Title: Mus musculus Tmem256 (Transmembrane protein 256)

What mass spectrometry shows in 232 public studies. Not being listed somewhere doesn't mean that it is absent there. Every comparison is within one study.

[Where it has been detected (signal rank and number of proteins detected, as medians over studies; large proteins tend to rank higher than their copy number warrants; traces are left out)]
  liver-recruited macrophages — #380 of 4600 (1 study)
  cultured microglia — #1000 of 7000 (1 study)
  splenic red pulp macrophages — #1000 of 6400 (1 study)
  Hoxb8-derived neutrophils — #1100 of 3900 (1 study)
  BV-2 cells — #1600 of 7100 (2 studies, 1100 to 2000)
  kidney tubules — #1400 of 6100 (2 studies, 1200 to 1700)
  lung — #1700 of 7900 (7 studies, 1300 to 5800)
  heart — #1300 of 4400 (11 studies, middle half 1100 to 2400)
  brain endothelial cells — #1500 of 5800 (2 studies, 1300 to 1600)
  AML12 cells — #1300 of 3700 (1 study)
  olfactory bulb — #1200 of 3600 (1 study)
  Hoxb8-derived macrophages — #1500 of 5100 (2 studies, 1200 to 1800)
  peritoneal macrophages — #1700 of 6800 (1 study)
  3T3-L1 adipocytes — #990 of 2200 (1 study)
  kidney — #1500 of 4500 (13 studies, middle half 1300 to 2200)
  Hepa 1-6 cells — #2000 of 7800 (1 study)
  MII oocytes — #1500 of 4200 (2 studies, 1400 to 1600)
  EpH4 cells — #1000 of 1800 (1 study)
  cortical cultures (Mus musculus with Human alphaherpesvirus 1) — #1500 of 4100 (1 study)
  intestinal crypts — #1500 of 4100 (1 study)
  alveolar macrophages — #1500 of 4000 (1 study)
  liver — #1800 of 5300 (44 studies, middle half 1100 to 2300)
  primary neurons — #2400 of 9200 (1 study)
  CGR8 cells — #1900 of 6000 (1 study)
  heart infarct border zone — #1400 of 2900 (1 study)
  bone marrow-derived macrophages — #2000 of 6300 (3 studies, 1900 to 4300)
  spinal cord stem cell cultures — #2200 of 7700 (1 study)
  bEnd.3 cells — #2000 of 5300 (2 studies, 1500 to 2400)
  triceps brachii muscle — #1200 of 2000 (1 study)
  skeletal muscle fibers — #1200 of 1800 (1 study)
  hippocampus — #2000 of 5500 (7 studies, 1400 to 2900)
  skeletal muscle — #1800 of 4200 (4 studies, 950 to 4800)
  soleus muscle — #1800 of 4200 (3 studies, 1100 to 2100)
  sperm — #1800 of 4000 (2 studies, 1500 to 2100)
  hypothalamus — #2300 of 6300 (3 studies, 1000 to 3100)
  pancreas — #2500 of 7400 (2 studies, 2300 to 2600)
  left atrium — #2100 of 5300 (2 studies, 1400 to 2800)
  cortical cultures — #1900 of 4200 (1 study)
  right ventricle — #2100 of 5000 (2 studies, 1400 to 2800)
  brain — #2400 of 6700 (8 studies, middle half 1800 to 3600)
  microglia — #2400 of 6400 (4 studies, 1900 to 3700)
  striatum — #2000 of 4700 (3 studies, 1400 to 2300)
  Th17 cells — #1700 of 3100 (1 study)
  lung neutrophils — #2000 of 4200 (1 study)
  left ventricle — #2100 of 4800 (5 studies, 1200 to 2800)
  right atrium — #2300 of 5500 (2 studies, 1800 to 2700)
  preosteoclasts — #2400 of 5600 (1 study)
  brown adipose tissue — #2500 of 6000 (3 studies, 2000 to 2500)
  cardiomyocytes — #2400 of 5800 (2 studies, 1600 to 3200)
  oocytes — #2000 of 3800 (2 studies, 1900 to 2100)
  tibialis anterior muscle — #1700 of 2800 (1 study)
  cortex — #2200 of 4200 (1 study)
  circle of Willis — #2100 of 4000 (1 study)
  lymph node fibroblastic reticular cells — #1800 of 2800 (1 study)
  immortalized bone marrow-derived macrophages — #2200 of 4000 (2 studies, 870 to 3500)
  epididymal white adipose tissue — #2900 of 6700 (2 studies, 2400 to 3400)
  small intestine — #3000 of 6900 (1 study)
  pancreatic ductal adenocarcinoma xenograft (Homo sapiens with Mus musculus) — #1900 of 2800 (1 study)
  retina — #2800 of 5900 (2 studies, 1500 to 4200)
  neural progenitor cells — #3000 of 6300 (1 study)
  cerebellum — #2300 of 3600 (3 studies, 1600 to 2800)
  gastrocnemius muscle — #2400 of 4100 (3 studies, 2300 to 2500)
  embryonic fibroblasts — #3200 of 6900 (9 studies, middle half 2300 to 3700)
  corpus callosum — #2700 of 5100 (2 studies, 2400 to 3100)
  macrophages — #2900 of 5500 (2 studies, 2300 to 3400)
  testis — #3300 of 7200 (1 study)
  AML cells — #3000 of 5600 (1 study)
  stomach — #3500 of 7700 (1 study)
  gonadal white adipocytes — #3500 of 7600 (1 study)
  cancer-associated fibroblasts — #3000 of 5500 (1 study)
  colon — #4000 of 9400 (2 studies, 1500 to 6500)
  intestinal organoids — #3000 of 5300 (2 studies, 2700 to 3400)
  adipose tissue — #3400 of 6500 (1 study)
  calvarial osteoblasts — #3000 of 4800 (1 study)
  bone marrow neutrophils — #2800 of 4200 (1 study)
  NIH-3T3 cells — #2900 of 4600 (2 studies)
  ovary — #3700 of 6900 (2 studies, 3400 to 4000)
  frontal cortex — #2900 of 4200 (1 study)
  CD8+ T cells — #3700 of 6800 (3 studies, 3500 to 4600)
  GT1-7 cells — #2900 of 4200 (1 study)
  pancreatic islets — #3500 of 5900 (3 studies, 2700 to 5700)
  pericytes — #3300 of 5000 (1 study)
  embryonic stem cells — #3300 of 5000 (10 studies, middle half 1700 to 3900)
  spleen — #4200 of 8200 (4 studies, 2300 to 4600)
  thymus — #4200 of 7900 (2 studies, 3800 to 4600)
  hepatoma cells — #4400 of 8600 (1 study)
  IMG microglial cells — #4400 of 8100 (1 study)
  spermatogonia — #4200 of 7300 (1 study)
  intestine — #4400 of 8000 (1 study)
  distal colon — #4100 of 6000 (1 study)
  blood myeloid cells — #4200 of 6000 (1 study)
  cytotoxic T cells — #4500 of 6800 (2 studies, 4200 to 4700)
  spermatocytes — #4600 of 7000 (1 study)
  hippocampal neurons — #5100 of 8000 (1 study)
  round spermatids — #4900 of 7000 (1 study)
  spinal cord macrophages — #5800 of 8400 (1 study)
  glomeruli — #6400 of 9700 (1 study)

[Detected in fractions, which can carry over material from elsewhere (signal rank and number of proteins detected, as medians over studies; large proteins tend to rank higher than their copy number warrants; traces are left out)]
  heart, mitochondria — #240 of 1300 (3 studies, 200 to 270)
  brain, mitochondria — #300 of 1900 (1 study)
  liver, mitochondria — #460 of 1600 (3 studies, 360 to 480)
  liver, membranes — #820 of 3500 (1 study)
  heart, membranes — #860 of 3800 (2 studies, 300 to 1400)
  embryonic stem cells, nucleus — #1200 of 6700 (1 study)
  hippocampus, synaptosomes — #1300 of 6600 (2 studies, 1300 to 1400)
  cerebral cortex, synaptosomes — #1700 of 8100 (1 study)
  bone marrow, membranes — #2100 of 8900 (1 study)

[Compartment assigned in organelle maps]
  mitochondrion (UniProt gives membrane) — liver

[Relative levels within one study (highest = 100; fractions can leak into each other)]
  kidney 100, lung 12, spleen 4
  cultured microglia 100, BV-2 cells 76, microglia 36
  fractions of 4T1 cells: blebbisomes 100, motile vesicles 97, 2800 g pellet 80, large extracellular vesicles 28, down to small extracellular vesicles 4

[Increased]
  anti-CD40 + IL-4 (40 h) vs naive — B cells purified from lymph nodes of adult C57BL/6 mice — 1.9-fold (n=3)
  anti-IgM (40 h) vs naive — B cells purified from lymph nodes of adult C57BL/6 mice — 3.5-fold (n=3)
  anti-IgM + anti-CD40 (40 h) vs naive — B cells purified from lymph nodes of adult C57BL/6 mice — 4.1-fold (n=3)
  anti-IgM + anti-CD40 + IL-4 (40 h) vs naive — B cells purified from lymph nodes of adult C57BL/6 mice — 3.7-fold (n=3)
  anti-IgM + IL-4 (40 h) vs naive — B cells purified from lymph nodes of adult C57BL/6 mice — 2.6-fold (n=3)
  methyl beta-cyclodextrin (24 h) vs vehicle — membrane fraction of bone marrow cells from INR leukemic mice cultured ex vivo — 1.6-fold (n=3)
  4 weeks vs 1 week of age — brain of C57BL/6J mice — 2.4-fold (n=9)
  Zbed6 knockout vs wild type — C2C12 mouse myoblast cells — 2-fold
  actinomycin D (4 h) vs DMSO in unstimulated cells — in vitro-differentiated OT-I effector cytotoxic T lymphocytes from mouse splenocytes — 2-fold (n=4)
  48 h vs 0 h — mouse embryonic stem cell-derived gastruloids — 1.5-fold (n=3)
  Mterf4 knockout vs control — Percoll-purified mitochondria from hearts of mice — 1.8-fold (n=4)
  4 weeks vs 1 week of age — kidney of C57BL/6J mice — 2.7-fold (n=10)
  late 1-cell embryo vs MII oocyte — mouse oocytes and preimplantation embryos — 1.7-fold (n=3)
  NPLC0393 vs no NPLC0393, both with CCl4 — liver of male C57BL/6 mice — 2.3-fold (n=3)
  IMT vs vehicle, both on a high-fat diet — liver tissue of adult male C57BL/6N mice on a high-fat diet — 1.8-fold (n=3)
  IMT vs vehicle, both on a high-fat diet — ultrapure mitochondria isolated from liver of adult male C57BL/6N mice on a high-fat diet — 2-fold (n=3)
  p62 T352A knock-in vs p62 wild type, both with hepatocyte Atg7 knockout — cytoplasmic fraction of livers from 3-month-old C57BL/6 mice — 19-fold
  Cln3Δex7/8 homozygous vs control, at 3 months of age — acutely isolated (CD11b MACS) microglia from mice — 3.3-fold (n=5)
  Cln3Δex7/8 homozygous vs control, at 12 months of age — acutely isolated (CD11b MACS) microglia from mice — 2.5-fold (n=4)
  valinomycin with oleic acid vs valinomycin alone — mouse NIH-3T3 fibroblasts — quantified only in Valinomycin + oleic acid (n=3)
  zygotene vs leptotene spermatocytes — sorted male germ cells from mouse testis — 2.5-fold (n=3)

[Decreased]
  rapamycin vs no rapamycin, both with anti-IgM + anti-CD40 + IL-4 — primary B cells from mouse lymph nodes, activated in culture — 3-fold (n=3)
  activated vs naive — primary B cells from mouse lymph nodes — quantified only in Naive (n=3)
  SGC-0946 vs DMSO — mouse CD8 T cells activated and expanded in culture for 8 days — 2.1-fold (n=4)
  48 h of epiblast-like cell induction vs untreated — mouse embryonic stem cells (E14TG2a) differentiated towards epiblast-like cells — 2.2-fold (n=4)
  72 h of epiblast-like cell induction vs untreated — mouse embryonic stem cells (E14TG2a) differentiated towards epiblast-like cells — 1.8-fold (n=4)
  serum/LIF steady state vs 2iL ground state — mouse E14Tg2a embryonic stem cells — 2.9-fold (n=3)
  2iL to serum/LIF for 7 days vs 2iL — mouse E14Tg2a embryonic stem cells — 1.8-fold (n=3)
  epiblast-like cells (48 h differentiation) vs naive embryonic stem cells, both wild type — epiblast-like cells differentiated for 48 h from mouse J1 embryonic stem cells vs naive mouse J1 embryonic stem cells cultured in 2i/LIF — 2.6-fold (n=3)
  Stard7 intestinal epithelial knockout vs Stard7 floxed control, in Apc+/Min mice — intestinal crypts from 100-day-old Apc+/Min mice — 1.7-fold (n=5)
  wild-type Citrobacter rodentium infection vs uninfected — intestinal epithelial cells isolated from the colon of mice — 1.4-fold (n=2)
  liver-specific Uox knockout vs control — kidney of mice with hepatocyte-specific Uox deletion and control mice — 1.5-fold (n=6)
  CDAHFD vs regular chow — liver of mice — 1.8-fold (n=6)
  high-fat diet vs chow diet, both vehicle-treated — liver tissue of adult male C57BL/6N mice on a high-fat diet vs liver tissue of adult male C57BL/6N mice on a chow diet — 1.5-fold (n=3)
  advanced NASH (fibrotic) vs normal — liver of mice — 2.1-fold (n=8)
  hepatocyte-specific Atg7 knockout vs control — cytoplasmic fraction of livers from 3-month-old C57BL/6 mice — 29-fold
  high-fat diet vs normal chow diet — liver of mice — 1.6-fold (n=8)
  Pkp2 conditional knockout vs control — right ventricle of mice — 2.3-fold (n=5)
  early pachytene vs zygotene spermatocytes — sorted male germ cells from mouse testis — 1.6-fold (n=3)
  high-fat diet vs control diet — subcutaneous white adipose tissue of adult male C57BL/6 mice — quantified only in control diet (n=6)

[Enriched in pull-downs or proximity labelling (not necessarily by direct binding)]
  DBT antibody IP vs IgG IP, wild-type mice — anti-DBT immunoprecipitates from heart lysates of mice — quantified only in DBT IP WT (n=3)
  PSD95 intrabody-TurboID vs control TurboID, wild-type mice, 6 months — biotinylated proteins captured from hippocampal CA1 pyramidal neurons of mice — 2.9-fold (n=4)
  LysoTag (L+) lysosome IP vs control (L-) IP — lysosome immunoprecipitates from liver of adult mice — 190-fold (n=3)

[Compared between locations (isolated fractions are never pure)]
  MoVes vs small EVs — extracellular vesicles from mouse 4T1 breast cancer cells — 24-fold higher (n=3)
  MoVes vs large EVs — extracellular vesicles from mouse 4T1 breast cancer cells — 3-fold higher (n=3)
  dorsal spinal cord vs dorsal root ganglia — Mus musculus — 3.6-fold higher (n=6)
  kidney vs liver, ZT4 — Mus musculus nuclear extract — 2.3-fold lower (n=3)
  lung vs kidney — Mus musculus — 9.7-fold lower (n=3)
  lung vs liver, ZT7 — Mus musculus nuclear extract — 2.4-fold lower (n=3)
  thymus vs spleen — Mus musculus — quantified only in spleen (n=3)